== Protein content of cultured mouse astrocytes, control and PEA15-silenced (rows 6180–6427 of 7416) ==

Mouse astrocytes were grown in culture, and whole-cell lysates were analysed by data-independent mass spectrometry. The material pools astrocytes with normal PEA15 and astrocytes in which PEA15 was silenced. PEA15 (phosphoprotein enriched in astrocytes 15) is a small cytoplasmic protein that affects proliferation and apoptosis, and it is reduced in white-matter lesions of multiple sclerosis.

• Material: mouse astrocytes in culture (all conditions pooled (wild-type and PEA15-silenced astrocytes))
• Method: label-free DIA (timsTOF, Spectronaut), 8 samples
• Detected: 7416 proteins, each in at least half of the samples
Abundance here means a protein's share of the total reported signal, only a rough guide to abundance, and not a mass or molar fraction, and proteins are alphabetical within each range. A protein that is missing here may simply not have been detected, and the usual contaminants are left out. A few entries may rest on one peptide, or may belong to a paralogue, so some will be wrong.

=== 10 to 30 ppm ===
• Serine/threonine-protein kinase LMTK1 (Aatk)
• Alpha/beta hydrolase domain-containing protein 17C (Abhd17c)
• Probable inactive tRNA-specific adenosine deaminase-like protein 3 (Adat3)
• AFG2-interacting ribosome maturation factor (Airim)
• Rho GTPase-activating protein 12 (Arhgap12)
• Rho guanine nucleotide exchange factor 6 (Arhgef6)
• Astrotactin-1 (Astn1)
• Ataxin-3 (Atxn3)
• Beta-1,4-galactosyltransferase 7 (B4galt7)
• Beclin-1 (Becn1)
• BCL2/adenovirus E1B 19 kDa protein-interacting protein 3-like (Bnip3l)
• Bisphosphoglycerate mutase (Bpgm)
• Peregrin (Brpf1)
• Centrosomal protein of 44 kDa (Cep44)
• Choline kinase alpha (Chka)
• Charged multivesicular body protein 2b (Chmp2b)
• COMM domain-containing protein 5 (Commd5)
• Diacylglycerol O-acyltransferase 1 (Dgat1)
• Putative ATP-dependent RNA helicase DHX57 (Dhx57)
• Dynein axonemal intermediate chain 2 (Dnai2)
• Protein ecdysoneless homolog (Ecd)
• ER degradation-enhancing alpha-mannosidase-like protein 2 (Edem2)
• Dynein regulatory complex protein 8 (Efcab2)
• Very long chain fatty acid elongase 1 (Elovl1)
• Elongator complex protein 4 (Elp4)
• Steroid hormone receptor ERR1 (Esrra)
• F-box only protein 11 (Fbxo11)
• Flt3-interacting zinc finger protein 1 (Fiz1)
• Forkhead box protein K1 (Foxk1)
• FERM domain-containing protein 6 (Frmd6)
• Gem-associated protein 6 (Gemin6)
• DNA replication complex GINS protein SLD5 (Gins4)
• MTRF1L release factor glutamine methyltransferase (Hemk1)
• DNA-binding protein inhibitor ID-4 (Id4)
• Interferon alpha/beta receptor 1 (Ifnar1)
• Immunoglobulin superfamily member 10 (Igsf10)
• U3 small nucleolar ribonucleoprotein protein IMP4 (Imp4)
• Kazrin (Kazn)
• Protein KRI1 homolog (Kri1)
• Melanoma-associated antigen E1 (Magee1)
• Mediator of RNA polymerase II transcription subunit 6 (Med6)
• Mediator of RNA polymerase II transcription subunit 8 (Med8)
• MLX-interacting protein (Mlxip)
• Large ribosomal subunit protein uL2m (Mrpl2)
• Protein MTSS 1 (Mtss1)
• Neuron navigator 1 (Nav1)
• Sialidase-3 (Neu3)
• Neuroligin-3 (Nlgn3)
• Prolyl 3-hydroxylase OGFOD1 (Ogfod1)
• Lysine-specific demethylase PHF2 (Phf2)
• Pleckstrin homology domain-containing family M member 2 (Plekhm2)
• Protein O-mannose kinase (Pomk)
• Proteasome maturation protein (Pomp)
• Liprin-alpha-3 (Ppfia3)
• 5'-AMP-activated protein kinase subunit gamma-2 (Prkag2)
• Presenilin-1 (Psen1)
• Ras-related protein Rab-39B (Rab39b)
• Retinoic acid-induced protein 1 (Rai1)
• Proto-oncogene c-Rel (Rel)
• Raftlin-2 (Rftn2)
• Regucalcin (Rgn)
• Rho-related GTP-binding protein RhoD (Rhod)
• Rho family-interacting cell polarization regulator 2 (Ripor2)
• Ribosomal RNA processing protein 1 homolog A (Rrp1)
• Scaffold attachment factor B2 (Safb2)
• Histone deacetylase complex subunit SAP18 (Sap18)
• SAP30-binding protein (Sap30bp)
• Equilibrative nucleoside transporter 2 (Slc29a2)
• Small integral membrane protein 14 (Smim14)
• StAR-related lipid transfer protein 13 (Stard13)
• StAR-related lipid transfer protein 3 (Stard3)
• Polycomb protein Suz12 (Suz12)
• Transcription factor EB (Tfeb)
• Transmembrane protein 222 (Tmem222)
• E3 ubiquitin-protein ligase TRAF7 (Traf7)
• Triggering receptor expressed on myeloid cells 2 (Trem2)
• Probable tRNA (uracil-O(2)-)-methyltransferase (Trmt44)
• Alpha-tocopherol transfer protein-like (Ttpal)
• Protein tweety homolog 2 (Ttyh2)
• Vesicle-associated membrane protein 3 (Vamp3)
• Guanine nucleotide exchange factor VAV3 (Vav3)
• Intermembrane lipid transfer protein VPS13B (Vps13b)
• Wings apart-like protein homolog (Wapl)
• WD repeat-containing protein 70 (Wdr70)
• Protein Wiz (Wiz)
• YTH domain-containing protein 1 (Ythdc1)
• Zinc finger MYM-type protein 3 (Zmym3)
• Zinc finger protein 512 (Znf512)

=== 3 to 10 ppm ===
• Alpha- and gamma-adaptin-binding protein p34 (Aagab)
• Protein ABHD14A (Abhd14a)
• Anoctamin-8 (Ano8)
• AP-1 complex subunit sigma-2 (Ap1s2)
• AP-3 complex subunit sigma-2 (Ap3s2)
• AP-4 complex subunit beta-1 (Ap4b1)
• DNA dC->dU-editing enzyme APOBEC-3 (Apobec3)
• Arginase-1 (Arg1)
• Rho GTPase-activating protein 44 (Arhgap44)
• Rho guanine nucleotide exchange factor 10-like protein (Arhgef10l)
• AT-rich interactive domain-containing protein 1B (Arid1b)
• Armadillo repeat-containing protein 3 (Armc3)
• Arylsulfatase G (Arsg)
• ATPase inhibitor, mitochondrial (Atp5if1)
• Probable phospholipid-transporting ATPase IIB (Atp9b)
• Ataxin-1-like (Atxn1l)
• Late secretory pathway protein AVL9 homolog (Avl9)
• B-cell CLL/lymphoma 9-like protein (Bcl9l)
• BET1-like protein (Bet1l)
• Biorientation of chromosomes in cell division protein 1 (Bod1)
• Phospholipid transfer protein C2CD2L (C2cd2l)
• E3 ubiquitin-protein ligase CBL-B (Cblb)
• Coiled-coil domain-containing protein 91 (Ccdc91)
• CCN family member 2 (Ccn2)
• CD82 antigen (Cd82)
• Cyclin-dependent kinase 4 inhibitor B (Cdkn2b)
• Chromodomain Y-like protein (Cdyl)
• Centrosomal protein of 131 kDa (Cep131)
• Centrosomal protein 43 (Cep43)
• Cilia- and flagella-associated protein 298 (Cfap298)
• Charged multivesicular body protein 2a (Chmp2a)
• Chondroitin sulfate synthase 1 (Chsy1)
• CDGSH iron-sulfur domain-containing protein 3, mitochondrial (Cisd3)
• Chloride channel protein 2 (Clcn2)
• H(+)/Cl(-) exchange transporter 4 (Clcn4)
• Claudin domain-containing protein 1 (Cldnd1)
• CCR4-NOT transcription complex subunit 6 (Cnot6)
• Conserved oligomeric Golgi complex subunit 1 (Cog1)
• Collagen alpha-1(I) chain (Col1a1)
• Catechol O-methyltransferase (Comt)
• E3 ubiquitin-protein ligase COP1 (Cop1)
• Death domain-containing protein CRADD (Cradd)
• Transcriptional repressor CTCF (Ctcf)
• DDB1- and CUL4-associated factor 5 (Dcaf5)
• Probable ATP-dependent RNA helicase DDX28 (Ddx28)
• DnaJ homolog subfamily C member 18 (Dnajc18)
• Diphthine--ammonia ligase (Dph6)
• Cytoplasmic dynein 2 intermediate chain 1 (Dync2i1)
• Early estrogen-induced gene 1 protein (Eeig1)
• Ephrin type-B receptor 4 (Ephb4)
• DNA excision repair protein ERCC-1 (Ercc1)
• 3'-5' exoribonuclease 1 (Eri1)
• Protein FAM107B (Fam107b)
• Protein FAM136A (Fam136a)
• FAST kinase domain-containing protein 2, mitochondrial (Fastkd2)
• F-box DNA helicase 1 (Fbh1)
• F-box/LRR-repeat protein 16 (Fbxl16)
• F-box/LRR-repeat protein 8 (Fbxl8)
• F-box only protein 38 (Fbxo38)
• FYVE, RhoGEF and PH domain-containing protein 2 (Fgd2)
• FYVE, RhoGEF and PH domain-containing protein 3 (Fgd3)
• Gem-associated protein 2 (Gemin2)
• GDNF family receptor alpha-1 (Gfra1)
• G-protein coupled receptor family C group 5 member B (Gprc5b)
• HEAT repeat-containing protein 6 (Heatr6)
• Protein Hikeshi (Hikeshi)
• Homer protein homolog 1 (Homer1)
• BLOC-3 complex member HPS4 (Hps4)
• 17S U2 SnRNP complex component HTATSF1 (Htatsf1)
• Dynein regulatory complex protein 9 (Iqcg)
• Inter-alpha-trypsin inhibitor heavy chain H5 (Itih5)
• Leucine-rich melanocyte differentiation-associated protein (Lrmda)
• Leucine-rich repeat serine/threonine-protein kinase 2 (Lrrk2)
• Latent-transforming growth factor beta-binding protein 3 (Ltbp3)
• Serine/threonine-protein kinase MARK2 (Mark2)
• Mediator of RNA polymerase II transcription subunit 23 (Med23)
• Mediator of RNA polymerase II transcription subunit 30 (Med30)
• Major facilitator superfamily domain-containing protein 3 (Mfsd3)
• E3 ubiquitin-protein ligase MIB2 (Mib2)
• MICAL-like protein 1 (Micall1)
• Allergin-1 (Milr1)
• Misshapen-like kinase 1 (Mink1)
• E3 ubiquitin-protein ligase makorin-2 (Mkrn2)
• Matrix metalloproteinase-14 (Mmp14)
• MORF4 family-associated protein 1 (Mrfap1)
• Large ribosomal subunit protein bL35m (Mrpl35)
• Small ribosomal subunit protein uS10m (Mrps10)
• Mitochondrial ribosome-associated GTPase 1 (Mtg1)
• 5-formyltetrahydrofolate cyclo-ligase (Mthfs)
• Poly(A) RNA polymerase, mitochondrial (Mtpap)
• Mitochondrial ubiquitin ligase activator of NFKB 1 (Mul1)
• N-alpha-acetyltransferase 20 (Naa20)
• Nucleosome assembly protein 1-like 5 (Nap1l5)
• Nectin-1 (Nectin1)
• Serine/threonine-protein kinase Nek4 (Nek4)
• Neuropilin and tolloid-like protein 2 (Neto2)
• Transcriptional repressor NF-X1 (Nfx1)
• Nidogen-1 (Nid1)
• Magnesium transporter NIPA1 (Nipa1)
• Nucleolar complex protein 4 homolog (Noc4l)
• Nuclear receptor subfamily 2 group C member 2 (Nr2c2)
• COUP transcription factor 1 (Nr2f1)
• 2-oxoglutarate and iron-dependent oxygenase domain-containing protein 3 (Ogfod3)
• OTU domain-containing protein 1 (Otud1)
• P2Y purinoceptor 6 (P2ry6)
• Putative monooxygenase p33MONOX (P33monox)
• Gamma-parvin (Parvg)
• Polycomb group RING finger protein 5 (Pcgf5)
• Polyhomeotic-like protein 3 (Phc3)
• GPI-anchor transamidase component PIGU (Pigu)
• Pleckstrin homology domain-containing family G member 3 (Plekhg3)
• Phospholipid scramblase 4 (Plscr4)
• Arginine/serine-rich protein PNISR (Pnisr)
• DNA polymerase beta (Polb)
• DNA polymerase kappa (Polk)
• DNA-directed RNA polymerase III subunit RPC3 (Polr3c)
• Putative peptidyl-tRNA hydrolase PTRHD1 (Ptrhd1)
• Pseudouridylate synthase 1 homolog (Pus1)
• Rab11 family-interacting protein 1 (Rab11fip1)
• Ras-related protein Rab-3D (Rab3d)
• Ras-related protein Rab-43 (Rab43)
• Geranylgeranyl transferase type-2 subunit beta (Rabggtb)
• Ras association domain-containing protein 7 (Rassf7)
• Ribonucleoprotein PTB-binding 2 (Raver2)
• Putative ribosome-binding factor A, mitochondrial (Rbfa)
• RNA-binding protein 4 (Rbm4)
• Rhomboid-related protein 4 (Rhbdd1)
• E3 ubiquitin-protein ligase RNF149 (Rnf149)
• E3 ubiquitin-protein ligase RNFT1 (Rnft1)
• Ribosomal RNA processing protein 1 homolog B (Rrp1b)
• Protein S100-A1 (S100a1)
• Stearoyl-CoA desaturase 2 (Scd2/Scd1/Scd3)
• Secretogranin-3 (Scg3)
• NAD-dependent protein deacetylase sirtuin-3 (Sirt3)
• Mitochondrial coenzyme A transporter SLC25A42 (Slc25a42)
• Protein SLX4IP (Slx4ip)
• Small integral membrane protein 20 (Smim20)
• Striated muscle-specific serine/threonine-protein kinase (Speg)
• Sterol regulatory element-binding protein 2 (Srebf2)
• Signal recognition particle 19 kDa protein (Srp19)
• Syntabulin (Sybu)
• Putative deoxyribonuclease TATDN3 (Tatdn3)
• T-cell activation inhibitor, mitochondrial (TCAIM)
• Transmembrane protein 59 (Tmem59)
• Tubulin polyglutamylase complex subunit 2 (Tpgs2)
• Trafficking protein particle complex subunit 14 (Trappc14)
• Ubiquitin-conjugating enzyme E2 Q1 (Ube2q1)
• Ubinuclein-2 (Ubn2)
• Ubiquitin-related modifier 1 (Urm1)
• Upstream stimulatory factor 1 (Usf1)
• Ubiquitin carboxyl-terminal hydrolase 28 (Usp28)
• Ubiquitin carboxyl-terminal hydrolase 34 (Usp34)
• Ubiquitin carboxyl-terminal hydrolase 54 (Usp54)
• Tryptophan--tRNA ligase, mitochondrial (Wars2)
• WW domain-binding protein 4 (Wbp4)
• GATOR2 complex protein WDR24 (Wdr24)
• Palmitoyltransferase ZDHHC3 (Zdhhc3)
• Palmitoyltransferase ZDHHC5 (Zdhhc5)
• Box C/D snoRNA protein 1 (Znhit6)
• E3 ubiquitin-protein ligase ZNRF2 (Znrf2)